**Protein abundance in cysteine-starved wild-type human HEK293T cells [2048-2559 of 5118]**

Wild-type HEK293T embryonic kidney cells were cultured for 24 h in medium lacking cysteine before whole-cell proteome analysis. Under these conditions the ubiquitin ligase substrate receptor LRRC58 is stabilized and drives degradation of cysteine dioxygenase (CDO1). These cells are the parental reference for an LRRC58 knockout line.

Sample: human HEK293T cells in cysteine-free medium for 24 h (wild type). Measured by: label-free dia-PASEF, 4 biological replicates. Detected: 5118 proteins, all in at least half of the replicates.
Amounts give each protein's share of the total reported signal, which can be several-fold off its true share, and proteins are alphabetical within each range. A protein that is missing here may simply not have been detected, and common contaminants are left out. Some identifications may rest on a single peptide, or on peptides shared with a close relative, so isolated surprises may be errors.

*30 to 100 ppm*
  ABCE1 (ATP-binding cassette sub-family E member 1)
  ABCF1 (ATP-binding cassette sub-family F member 1)
  ABHD10 (Palmitoyl-protein thioesterase ABHD10, mitochondrial)
  ABHD14B (Putative protein-lysine deacylase ABHD14B)
  ACADSB (Short/branched chain specific acyl-CoA dehydrogenase, mitochondrial)
  ACBD7 (Acyl-CoA-binding domain-containing protein 7)
  ACP2 (Lysosomal acid phosphatase)
  AGK (Acylglycerol kinase, mitochondrial)
  AGL (Glycogen debranching enzyme)
  AIF1L (Allograft inflammatory factor 1-like)
  AKR7A2 (Aflatoxin B1 aldehyde reductase member 2)
  ALDH1L2 (Mitochondrial 10-formyltetrahydrofolate dehydrogenase)
  ANKRD54 (Ankyrin repeat domain-containing protein 54)
  ANXA1 (Annexin A1)
  AP1G1 (AP-1 complex subunit gamma-1)
  AP1M1 (AP-1 complex subunit mu-1)
  AP2A2 (AP-2 complex subunit alpha-2)
  AP2B1 (AP-2 complex subunit beta)
  APEH (Acylamino-acid-releasing enzyme)
  APIP (Methylthioribulose-1-phosphate dehydratase)
  APOO (MICOS complex subunit MIC26)
  ARFGAP2 (ADP-ribosylation factor GTPase-activating protein 2)
  ARFIP1 (Arfaptin-1)
  ARK2N (Protein ARK2N)
  ARL1 (ADP-ribosylation factor-like protein 1)
  ARL2BP (ADP-ribosylation factor-like protein 2-binding protein)
  ARL6IP1 (ADP-ribosylation factor-like protein 6-interacting protein 1)
  ARPC1A (Actin-related protein 2/3 complex subunit 1A)
  ASAH1 (Acid ceramidase)
  ASH2L (Set1/Ash2 histone methyltransferase complex subunit ASH2)
  ASS1 (Argininosuccinate synthase)
  ATF4 (Cyclic AMP-dependent transcription factor ATF-4)
  ATF7IP (Activating transcription factor 7-interacting protein 1)
  ATP1B1 (Sodium/potassium-transporting ATPase subunit beta-1)
  ATP2B1 (Plasma membrane calcium-transporting ATPase 1)
  ATP6V1C1 (V-type proton ATPase subunit C 1)
  ATXN10 (Ataxin-10)
  AURKAIP1 (Small ribosomal subunit protein mS38)
  AVEN (Cell death regulator Aven)
  BAX (Apoptosis regulator BAX)
  BAZ1A (Bromodomain adjacent to zinc finger domain protein 1A)
  BBLN (Bublin coiled-coil protein)
  BCL10 (B-cell lymphoma/leukemia 10)
  BCL7B (B-cell CLL/lymphoma 7 protein family member B)
  BCL7C (B-cell CLL/lymphoma 7 protein family member C)
  BCOR (BCL-6 corepressor)
  BLOC1S3 (Biogenesis of lysosome-related organelles complex 1 subunit 3)
  BLOC1S5 (Biogenesis of lysosome-related organelles complex 1 subunit 5)
  BLVRA (Biliverdin reductase A)
  BRD4 (Bromodomain-containing protein 4)
  BRD8 (Bromodomain-containing protein 8)
  BYSL (Bystin)
  C1orf52 (UPF0690 protein C1orf52)
  CAMK2D (Calcium/calmodulin-dependent protein kinase type II subunit delta)
  CAPN2 (Calpain-2 catalytic subunit)
  CARM1 (Histone-arginine methyltransferase CARM1)
  CASC3 (Protein CASC3)
  CASP3 (Caspase-3)
  CBL (E3 ubiquitin-protein ligase CBL)
  CBLL1 (E3 ubiquitin-protein ligase Hakai)
  CCAR1 (Cell division cycle and apoptosis regulator protein 1)
  CCAR2 (Cell cycle and apoptosis regulator protein 2)
  CCDC50 (Coiled-coil domain-containing protein 50)
  CCDC85C (Coiled-coil domain-containing protein 85C)
  CD151 (CD151 antigen)
  CD63 (CD63 antigen)
  CD81 (CD81 antigen)
  CDCA2 (Cell division cycle-associated protein 2)
  CDK2 (Cyclin-dependent kinase 2)
  CDK4 (Cyclin-dependent kinase 4)
  CDKN2C (Cyclin-dependent kinase 4 inhibitor C)
  CENPS (Centromere protein S)
  CEP250 (Centrosome-associated protein CEP250)
  CFAP36 (Cilia- and flagella-associated protein 36)
  CGN (Cingulin)
  CHMP1B (Charged multivesicular body protein 1b)
  CIR1 (Corepressor interacting with RBPJ 1)
  CIZ1 (Cip1-interacting zinc finger protein)
  CLIP1 (CAP-Gly domain-containing linker protein 1)
  CLPX (ATP-dependent clpX-like chaperone, mitochondrial)
  CLSPN (Claspin)
  CLUH (Clustered mitochondria protein homolog)
  CNDP2 (Cytosolic non-specific dipeptidase)
  CNPY4 (Protein canopy homolog 4)
  COIL (Coilin)
  COMMD6 (COMM domain-containing protein 6)
  COMMD9 (COMM domain-containing protein 9)
  COPS2 (COP9 signalosome complex subunit 2)
  COPS6 (COP9 signalosome complex subunit 6)
  CORO1B (Coronin-1B)
  CORO1C (Coronin-1C)
  CPD (Carboxypeptidase D)
  CPOX (Oxygen-dependent coproporphyrinogen-III oxidase, mitochondrial)
  CRCP (DNA-directed RNA polymerase III subunit RPC9)
  CRTAP (Cartilage-associated protein)
  CRTC1 (CREB-regulated transcription coactivator 1)
  CRYZL1 (Quinone oxidoreductase-like protein 1)
  CTBP1 (C-terminal-binding protein 1)
  CTNNB1 (Catenin beta-1)
  CTNNBIP1 (Beta-catenin-interacting protein 1)
  CTTNBP2NL (CTTNBP2 N-terminal-like protein)
  CUEDC2 (CUE domain-containing protein 2)
  CXADR (Coxsackievirus and adenovirus receptor)
  CYC1 (Cytochrome c1, heme protein, mitochondrial)
  CYRIB (CYFIP-related Rac1 interactor B)
  DACH1 (Dachshund homolog 1)
  DAG1 (Dystroglycan 1)
  DAP (Death-associated protein 1)
  DARS2 (Aspartate--tRNA ligase, mitochondrial)
  DCAF7 (DDB1- and CUL4-associated factor 7)
  DCPS (m7GpppX diphosphatase)
  DCUN1D5 (DCN1-like protein 5)
  DCXR (L-xylulose reductase)
  DDX1 (ATP-dependent RNA helicase DDX1)
  DDX18 (ATP-dependent RNA helicase DDX18)
  DDX24 (ATP-dependent RNA helicase DDX24)
  DDX42 (ATP-dependent RNA helicase DDX42)
  DDX47 (Probable ATP-dependent RNA helicase DDX47)
  DERPC (Decreased expression in renal and prostate cancer protein)
  DGCR8 (Microprocessor complex subunit DGCR8)
  DIDO1 (Death-inducer obliterator 1)
  DIS3 (Exosome complex exonuclease RRP44)
  DNAJA3 (DnaJ homolog subfamily A member 3, mitochondrial)
  DNAJB6 (DnaJ homolog subfamily B member 6)
  DNM1L (Dynamin-1-like protein)
  DPM3 (Dolichol-phosphate mannosyltransferase subunit 3)
  DTNBP1 (Dysbindin)
  DYNLT1 (Dynein light chain Tctex-type 1)
  EHMT2 (Histone-lysine N-methyltransferase EHMT2)
  EIF2B1 (Translation initiation factor eIF2B subunit alpha)
  EIF3D (Eukaryotic translation initiation factor 3 subunit D)
  EIF4EBP2 (Eukaryotic translation initiation factor 4E-binding protein 2)
  EIF4ENIF1 (Eukaryotic translation initiation factor 4E transporter)
  EIF4G2 (Eukaryotic translation initiation factor 4 gamma 2)
  ELAC2 (Zinc phosphodiesterase ELAC protein 2)
  ELOA (Elongin-A)
  EMC10 (ER membrane protein complex subunit 10)
  ENO2 (Gamma-enolase)
  ENOPH1 (Enolase-phosphatase E1)
  EPS15 (Epidermal growth factor receptor substrate 15)
  ERC1 (ELKS/Rab6-interacting/CAST family member 1)
  ETHE1 (Persulfide dioxygenase ETHE1, mitochondrial)
  EXOSC1 (Exosome complex component CSL4)
  EXOSC4 (Exosome complex component RRP41)
  EXOSC5 (Exosome complex component RRP46)
  EXOSC9 (Exosome complex component RRP45)
  FADD (FAS-associated death domain protein)
  FAF1 (FAS-associated factor 1)
  FAM168A (Protein FAM168A)
  FAM168B (Myelin-associated neurite-outgrowth inhibitor)
  FAM204A (Protein FAM204A)
  FHL3 (Four and a half LIM domains protein 3)
  FKBP5 (Peptidyl-prolyl cis-trans isomerase FKBP5)
  FKBP9 (Peptidyl-prolyl cis-trans isomerase FKBP9)
  FKBPL (FK506-binding protein-like)
  FSTL1 (Follistatin-related protein 1)
  GAPVD1 (GTPase-activating protein and VPS9 domain-containing protein 1)
  GATA6 (Transcription factor GATA-6)
  GCFC2 (Intron Large complex component GCFC2)
  GCLM (Glutamate--cysteine ligase regulatory subunit)
  GET4 (Golgi to ER traffic protein 4 homolog)
  GFM1 (Elongation factor G, mitochondrial)
  GFPT1 (Glutamine--fructose-6-phosphate aminotransferase [isomerizing] 1)
  GGA3 (ADP-ribosylation factor-binding protein GGA3)
  GLRX (Glutaredoxin-1)
  GMDS (GDP-mannose 4,6 dehydratase)
  GMEB1 (Glucocorticoid modulatory element-binding protein 1)
  GNAI3 (Guanine nucleotide-binding protein G(i) subunit alpha-3)
  GNB2 (Guanine nucleotide-binding protein G(I)/G(S)/G(T) subunit beta-2)
  GNG12 (Guanine nucleotide-binding protein G(I)/G(S)/G(O) subunit gamma-12)
  GNPDA1 (Glucosamine-6-phosphate deaminase 1)
  GOLM1 (Golgi membrane protein 1)
  GOPC (Golgi-associated PDZ and coiled-coil motif-containing protein)
  GRHPR (Glyoxylate reductase/hydroxypyruvate reductase)
  GSKIP (GSK3B-interacting protein)
  GSN (Gelsolin)
  GTF3C4 (General transcription factor 3C polypeptide 4)
  GTPBP4 (GTP-binding protein 4)
  HADHB (Trifunctional enzyme subunit beta, mitochondrial)
  HAUS1 (HAUS augmin-like complex subunit 1)
  HAUS8 (HAUS augmin-like complex subunit 8)
  HDHD5 (Haloacid dehalogenase-like hydrolase domain-containing 5)
  HEATR1 (HEAT repeat-containing protein 1)
  HELLS (Lymphoid-specific helicase)
  HGH1 (Protein HGH1 homolog)
  HLA-A (HLA class I histocompatibility antigen, A alpha chain)
  HLA-B (HLA class I histocompatibility antigen, B alpha chain)
  HMMR (Hyaluronan mediated motility receptor)
  HOOK1 (Protein Hook homolog 1)
  HOOK3 (Protein Hook homolog 3)
  HOXB9 (Homeobox protein Hox-B9)
  HSCB (Iron-sulfur cluster co-chaperone protein HscB)
  IDH3B (Isocitrate dehydrogenase [NAD] subunit beta, mitochondrial)
  IDI1 (Isopentenyl-diphosphate Delta-isomerase 1)
  IFT22 (Intraflagellar transport protein 22 homolog)
  IFT25 (Intraflagellar transport protein 25 homolog)
  IGBP1 (Immunoglobulin-binding protein 1)
  IGF2R (Cation-independent mannose-6-phosphate receptor)
  IMPA1 (Inositol monophosphatase 1)
  ING4 (Inhibitor of growth protein 4)
  INTS13 (Integrator complex subunit 13)
  INTS7 (Integrator complex subunit 7)
  IRF2BP1 (Interferon regulatory factor 2-binding protein 1)
  IRGQ (Immunity-related GTPase family Q protein)
  ISOC1 (Isochorismatase domain-containing protein 1)
  KIF11 (Kinesin-like protein KIF11)
  KIF5B (Kinesin-1 heavy chain)
  KIFBP (KIF-binding protein)
  KNSTRN (Small kinetochore-associated protein)
  KPNA4 (Importin subunit alpha-3)
  KRT18 (Keratin, type I cytoskeletal 18)
  LAMTOR3 (Ragulator complex protein LAMTOR3)
  LARP4 (La-related protein 4)
  LARS1 (Leucine--tRNA ligase, cytoplasmic)
  LAS1L (Ribosomal biogenesis protein LAS1L)
  LENG1 (Leukocyte receptor cluster member 1)
  LGALSL (Galectin-related protein)
  LIN28B (Protein lin-28 homolog B)
  LMAN1 (Protein ERGIC-53)
  LMAN2 (Vesicular integral-membrane protein VIP36)
  LNPK (Endoplasmic reticulum junction formation protein lunapark)
  LSM14B (Protein LSM14 homolog B)
  LSR (Lipolysis-stimulated lipoprotein receptor)
  LYPLA1 (Acyl-protein thioesterase 1)
  MACROH2A2 (Core histone macro-H2A.2)
  MAGED2 (Melanoma-associated antigen D2)
  MAN2B1 (Lysosomal alpha-mannosidase)
  MAP1LC3B2/MAP1LC3B (Microtubule-associated protein 1 light chain 3 beta 2)
  MAP2K1 (Dual specificity mitogen-activated protein kinase kinase 1)
  MAP7D1 (MAP7 domain-containing protein 1)
  MAP7D2 (MAP7 domain-containing protein 2)
  MAPK14 (Mitogen-activated protein kinase 14)
  MBD1 (Methyl-CpG-binding domain protein 1)
  MCCC2 (Methylcrotonoyl-CoA carboxylase beta chain, mitochondrial)
  MED20 (Mediator of RNA polymerase II transcription subunit 20)
  MED4 (Mediator of RNA polymerase II transcription subunit 4)
  METTL3 (N(6)-adenosine-methyltransferase catalytic subunit METTL3)
  MGA (MAX gene-associated protein)
  MICOS10 (MICOS complex subunit MIC10)
  MLF2 (Myeloid leukemia factor 2)
  MLST8 (Target of rapamycin complex subunit LST8)
  MMAB (Corrinoid adenosyltransferase MMAB)
  MOB4 (MOB-like protein phocein)
  MORF4L2 (Mortality factor 4-like protein 2)
  MPRIP (Myosin phosphatase Rho-interacting protein)
  MPST (3-mercaptopyruvate sulfurtransferase)
  MRE11 (Double-strand break repair protein MRE11)
  MRPL11 (Large ribosomal subunit protein uL11m)
  MRPL41 (Large ribosomal subunit protein mL41)
  MRPL43 (Large ribosomal subunit protein mL43)
  MRPL47 (Large ribosomal subunit protein uL29m)
  MRPL55 (Large ribosomal subunit protein mL55)
  MRPS10 (Small ribosomal subunit protein uS10m)
  MRPS25 (Small ribosomal subunit protein mS25)
  MRPS27 (Small ribosomal subunit protein mS27)
  MRTFB (Myocardin-related transcription factor B)
  MSH6 (DNA mismatch repair protein Msh6)
  MT-CO2 (Cytochrome c oxidase subunit 2)
  MTAP (S-methyl-5'-thioadenosine phosphorylase)
  MTHFD1L (Monofunctional C1-tetrahydrofolate synthase, mitochondrial)
  MTREX (Exosome RNA helicase MTR4)
  MTX2 (Metaxin-2)
  MZT1 (Mitotic-spindle organizing protein 1)
  NAGK (N-acetyl-D-glucosamine kinase)
  NAMPT (Nicotinamide phosphoribosyltransferase)
  NARS1 (Asparagine--tRNA ligase, cytoplasmic)
  NAXE (NAD(P)H-hydrate epimerase)
  NCAM1 (Neural cell adhesion molecule 1)
  NCAPD2 (Condensin complex subunit 1)
  NCAPG (Condensin complex subunit 3)
  NCBP2 (Nuclear cap-binding protein subunit 2)
  NCKAP1 (Nck-associated protein 1)
  NCS1 (Neuronal calcium sensor 1)
  NDEL1 (Nuclear distribution protein nudE-like 1)
  NDUFA13 (NADH dehydrogenase [ubiquinone] 1 alpha subcomplex subunit 13)
  NDUFAF4 (NADH dehydrogenase [ubiquinone] 1 alpha subcomplex assembly factor 4)
  NDUFAF8 (NADH dehydrogenase [ubiquinone] 1 alpha subcomplex assembly factor 8)
  NDUFB3 (NADH dehydrogenase [ubiquinone] 1 beta subcomplex subunit 3)
  NDUFS2 (NADH dehydrogenase [ubiquinone] iron-sulfur protein 2, mitochondrial)
  NEK9 (Serine/threonine-protein kinase Nek9)
  NELFCD (Negative elongation factor C/D)
  NFATC2IP (NFATC2-interacting protein)
  NFYC (Nuclear transcription factor Y subunit gamma)
  NGRN (Neugrin)
  NHERF2 (Na(+)/H(+) exchange regulatory cofactor NHE-RF2)
  NIFK (MKI67 FHA domain-interacting nucleolar phosphoprotein)
  NIPSNAP2 (Protein NipSnap homolog 2)
  NKTR (NK-tumor recognition protein)
  NMT1 (Glycylpeptide N-tetradecanoyltransferase 1)
  NPTN (Neuroplastin)
  NRAS (GTPase NRas)
  NRBF2 (Nuclear receptor-binding factor 2)
  NRGN (Neurogranin)
  NSUN2 (RNA cytosine C(5)-methyltransferase NSUN2)
  NT5DC1 (5'-nucleotidase domain-containing protein 1)
  NTPCR (Cancer-related nucleoside-triphosphatase)
  NUMB (Protein numb homolog)
  NUP35 (Nucleoporin NUP35)
  NUP42 (Nucleoporin NUP42)
  NUP85 (Nuclear pore complex protein Nup85)
  NUSAP1 (Nucleolar and spindle-associated protein 1)
  OBI1 (ORC ubiquitin ligase 1)
  OGA (Protein O-GlcNAcase)
  OTUD6B (Deubiquitinase OTUD6B)
  OXLD1 (Oxidoreductase-like domain-containing protein 1)
  OXSR1 (Serine/threonine-protein kinase OSR1)
  P4HA1 (Prolyl 4-hydroxylase subunit alpha-1)
  PABIR2 (PABIR family member 2)
  PAIP1 (Polyadenylate-binding protein-interacting protein 1)
  PAK2 (Serine/threonine-protein kinase PAK 2)
  PALM (Paralemmin-1)
  PALM2AKAP2 (PALM2-AKAP2 fusion protein)
  PAPSS1 (Bifunctional 3'-phosphoadenosine 5'-phosphosulfate synthase 1)
  PC (Pyruvate carboxylase, mitochondrial)
  PCBD2 (Pterin-4-alpha-carbinolamine dehydratase 2)
  PDCD11 (Protein RRP5 homolog)
  PDCD4 (Programmed cell death protein 4)
  PDRG1 (p53 and DNA damage-regulated protein 1)
  PELP1 (Proline-, glutamic acid- and leucine-rich protein 1)
  PEX14 (Peroxisomal membrane protein PEX14)
  PGM3 (Phosphoacetylglucosamine mutase)
  PGP (Glycerol-3-phosphate phosphatase)
  PHB2 (Prohibitin-2)
  PHF10 (PHD finger protein 10)
  PITHD1 (PITH domain-containing protein 1)
  PITRM1 (Presequence protease, mitochondrial)
  PLEC (Plectin)
  PLOD1 (Procollagen-lysine,2-oxoglutarate 5-dioxygenase 1)
  PLOD2 (Procollagen-lysine,2-oxoglutarate 5-dioxygenase 2)
  PM20D2 (Xaa-Arg dipeptidase)
  PMPCB (Mitochondrial-processing peptidase subunit beta)
  PNPT1 (Polyribonucleotide nucleotidyltransferase 1, mitochondrial)
  POGLUT3 (Protein O-glucosyltransferase 3)
  POLR2A (DNA-directed RNA polymerase II subunit RPB1)
  POLR2B (DNA-directed RNA polymerase II subunit RPB2)
  POLR2L (DNA-directed RNA polymerases I, II, and III subunit RPABC5)
  POLR3F (DNA-directed RNA polymerase III subunit RPC6)
  POM121C (Nuclear envelope pore membrane protein POM 121C)
  PPAT (Amidophosphoribosyltransferase)
  PPIL4 (Peptidyl-prolyl cis-trans isomerase-like 4)
  PPM1A (Protein phosphatase 1A)
  PPM1F (Protein phosphatase 1F)
  PPP1CA (Serine/threonine-protein phosphatase PP1-alpha catalytic subunit)
  PPP1R10 (Serine/threonine-protein phosphatase 1 regulatory subunit 10)
  PPP3CA (Protein phosphatase 3 catalytic subunit alpha)
  PPP4R1 (Serine/threonine-protein phosphatase 4 regulatory subunit 1)
  PPP4R2 (Serine/threonine-protein phosphatase 4 regulatory subunit 2)
  PPP6C (Serine/threonine-protein phosphatase 6 catalytic subunit)
  PPP6R3 (Serine/threonine-protein phosphatase 6 regulatory subunit 3)
  PRAF2 (PRA1 family protein 2)
  PRCP (Lysosomal Pro-X carboxypeptidase)
  PREP (Prolyl endopeptidase)
  PRKACA (cAMP-dependent protein kinase catalytic subunit alpha)
  PRKRIP1 (PRKR-interacting protein 1)
  PRP4K (Serine/threonine-protein kinase PRP4 homolog)
  PRPF3 (U4/U6 small nuclear ribonucleoprotein Prp3)
  PRPF38A (Pre-mRNA-splicing factor 38A)
  PRPF6 (Pre-mRNA-processing factor 6)
  PRPS2 (Ribose-phosphate pyrophosphokinase 2)
  PTBP3 (Polypyrimidine tract-binding protein 3)
  PTPN1 (Tyrosine-protein phosphatase non-receptor type 1)
  PYGB (Glycogen phosphorylase, brain form)
  QARS1 (Glutamine--tRNA ligase)
  RAB10 (Ras-related protein Rab-10)
  RAB11FIP1 (Rab11 family-interacting protein 1)
  RAB11FIP5 (Rab11 family-interacting protein 5)
  RAB2A (Ras-related protein Rab-2A)
  RAB3GAP2 (Rab3 GTPase-activating protein non-catalytic subunit)
  RABEP1 (Rab GTPase-binding effector protein 1)
  RABGGTB (Geranylgeranyl transferase type-2 subunit beta)
  RABL6 (Rab-like protein 6)
  RAD21 (Double-strand-break repair protein rad21 homolog)
  RAD50 (DNA repair protein RAD50)
  RAI1 (Retinoic acid-induced protein 1)
  RAMAC (RNA guanine-N7 methyltransferase activating subunit)
  RANBP9 (Ran-binding protein 9)
  RANGRF (Ran guanine nucleotide release factor)
  RBBP5 (Retinoblastoma-binding protein 5)
  RBM12B (RNA-binding protein 12B)
  RBM22 (Pre-mRNA-splicing factor RBM22)
  RBM25 (RNA-binding protein 25)
  RBM26 (RNA-binding protein 26)
  RBM27 (RNA-binding protein 27)
  RBM28 (RNA-binding protein 28)
  RBM33 (RNA-binding protein 33)
  RBM34 (RNA-binding protein 34)
  RBM42 (RNA-binding protein 42)
  RBM4B (RNA-binding protein 4B)
  RFC1 (Replication factor C subunit 1)
  RFLNB (Refilin-B)
  RIPK1 (Receptor-interacting serine/threonine-protein kinase 1)
  RNF138 (E3 ubiquitin-protein ligase RNF138)
  RNF169 (E3 ubiquitin-protein ligase RNF169)
  RNF187 (E3 ubiquitin-protein ligase RNF187)
  RNF214 (RING finger protein 214)
  ROMO1 (Reactive oxygen species modulator 1)
  RPAP3 (RNA polymerase II-associated protein 3)
  RPRD2 (Regulation of nuclear pre-mRNA domain-containing protein 2)
  RRP12 (RRP12-like protein)
  RRP9 (U3 small nucleolar RNA-interacting protein 2)
  RTF2 (Replication termination factor 2)
  RYBP (RING1 and YY1-binding protein)
  SAAL1 (Protein SAAL1)
  SCAF4 (SR-related and CTD-associated factor 4)
  SCAF8 (SR-related and CTD-associated factor 8)
  SCAMP1 (Secretory carrier-associated membrane protein 1)
  SCAMP4 (Secretory carrier-associated membrane protein 4)
  SCARB2 (Lysosome membrane protein 2)
  SCFD1 (Sec1 family domain-containing protein 1)
  SDF2 (Stromal cell-derived factor 2)
  SDHAF2 (Succinate dehydrogenase assembly factor 2, mitochondrial)
  SEH1L (Nucleoporin SEH1)
  SEPTIN6 (Septin-6)
  SEPTIN7 (Septin-7)
  SERPINB6 (Serpin B6)
  SH3GLB1 (Endophilin-B1)
  SIKE1 (Suppressor of IKBKE 1)
  SIN3A (Paired amphipathic helix protein Sin3a)
  SLC25A6 (ADP/ATP translocase 3)
  SLC39A10 (Zinc transporter ZIP10)
  SLC7A1 (High affinity cationic amino acid transporter 1)
  SLC7A6OS (Probable RNA polymerase II nuclear localization protein SLC7A6OS)
  SMS (Spermine synthase)
  SNX1 (Sorting nexin-1)
  SNX6 (Sorting nexin-6)
  SPRYD4 (SPRY domain-containing protein 4)
  SRCAP (Helicase SRCAP)
  SRP54 (Signal recognition particle subunit SRP54)
  STAM2 (Signal transducing adapter molecule 2)
  STK4 (Serine/threonine-protein kinase 4)
  STRN3 (Striatin-3)
  STT3A (Dolichyl-diphosphooligosaccharide--protein glycosyltransferase subunit STT3A)
  SUGP1 (SURP and G-patch domain-containing protein 1)
  SURF4 (Surfeit locus protein 4)
  SYNM (Synemin)
  SYPL1 (Synaptophysin-like protein 1)
  TAB1 (TGF-beta-activated kinase 1 and MAP3K7-binding protein 1)
  TADA3 (Transcriptional adapter 3)
  TAF12 (Transcription initiation factor TFIID subunit 12)
  TARBP2 (RISC-loading complex subunit TARBP2)
  TBC1D15 (TBC1 domain family member 15)
  TBCE (Tubulin-specific chaperone E)
  TBL1X (F-box-like/WD repeat-containing protein TBL1X)
  TCEAL1 (Transcription elongation factor A protein-like 1)
  TCF20 (Transcription factor 20)
  THOC1 (THO complex subunit 1)
  THOP1 (Thimet oligopeptidase)
  THTPA (Thiamine-triphosphatase)
  TIMM10B (Mitochondrial import inner membrane translocase subunit Tim10 B)
  TJP1 (Tight junction protein 1)
  TM9SF2 (Transmembrane 9 superfamily member 2)
  TMED2 (Transmembrane emp24 domain-containing protein 2)
  TMED9 (Transmembrane emp24 domain-containing protein 9)
  TMEM109 (Voltage-gated monoatomic cation channel TMEM109)
  TMEM123 (Porimin)
  TMEM9 (Proton-transporting V-type ATPase complex assembly regulator TMEM9)
  TMX3 (Protein disulfide-isomerase TMX3)
  TOGARAM2 (TOG array regulator of axonemal microtubules protein 2)
  TOM1 (Target of Myb1 membrane trafficking protein)
  TOMM34 (Mitochondrial import receptor subunit TOM34)
  TPD52L1 (Tumor protein D53)
  TPP2 (Tripeptidyl-peptidase 2)
  TRAFD1 (TRAF-type zinc finger domain-containing protein 1)
  TRIP6 (Thyroid receptor-interacting protein 6)
  TRUB1 (Pseudouridylate synthase TRUB1)
  TUBG1 (Tubulin gamma-1 chain)
  TWSG1 (Twisted gastrulation protein homolog 1)
  TXLNG (Gamma-taxilin)
  TXNRD1 (Thioredoxin reductase 1, cytoplasmic)
  UACA (Uveal autoantigen with coiled-coil domains and ankyrin repeats)
  UAP1 (UDP-N-acetylhexosamine pyrophosphorylase)
  UBA5 (Ubiquitin-like modifier-activating enzyme 5)
  UBA6 (Ubiquitin-like modifier-activating enzyme 6)
  UBE2T (Ubiquitin-conjugating enzyme E2 T)
  UBE2Z (Ubiquitin-conjugating enzyme E2 Z)
  UBR4 (E3 ubiquitin-protein ligase UBR4)
  UBTF (Nucleolar transcription factor 1)
  UCK2 (Uridine-cytidine kinase 2)
  UFC1 (Ubiquitin-fold modifier-conjugating enzyme 1)
  UGP2 (UTP--glucose-1-phosphate uridylyltransferase)
  UNK (RING finger protein unkempt homolog)
  UQCRQ (Cytochrome b-c1 complex subunit 8)
  URI1 (Unconventional prefoldin RPB5 interactor 1)
  URM1 (Ubiquitin-related modifier 1)
  USF2 (Upstream stimulatory factor 2)
  USP9X (Ubiquitin carboxyl-terminal hydrolase 9X)
  UTP25 (U3 small nucleolar RNA-associated protein 25 homolog)
  VARS1 (Valine--tRNA ligase)
  VMA21 (Vacuolar ATPase assembly integral membrane protein VMA21)
  WASF1 (Actin-binding protein WASF1)
  WASF2 (Actin-binding protein WASF2)
  WDR70 (WD repeat-containing protein 70)
  WDR75 (WD repeat-containing protein 75)
  WNK1 (Serine/threonine-protein kinase WNK1)
  XPNPEP1 (Xaa-Pro aminopeptidase 1)
  XRCC4 (DNA repair protein XRCC4)
  YEATS4 (YEATS domain-containing protein 4)
  YES1 (Tyrosine-protein kinase Yes)
  YJU2 (Splicing factor YJU2)
  YLPM1 (YLP motif-containing protein 1)
  ZC3HAV1 (Zinc finger CCCH-type antiviral protein 1)
  ZFP37 (Zinc finger protein 37 homolog)
  ZFP91 (E3 ubiquitin-protein ligase ZFP91)
  ZIC2 (Zinc finger protein ZIC 2)
  ZNF318 (Zinc finger protein 318)
  ZNF330 (Zinc finger protein 330)
  ZNF48 (Zinc finger protein 48)
  ZNF512 (Zinc finger protein 512)
  ZNF691 (Zinc finger protein 691)
  ZNF830 (Zinc finger protein 830)
  ZW10 (Centromere/kinetochore protein zw10 homolog)
  ZZZ3 (ZZ-type zinc finger-containing protein 3)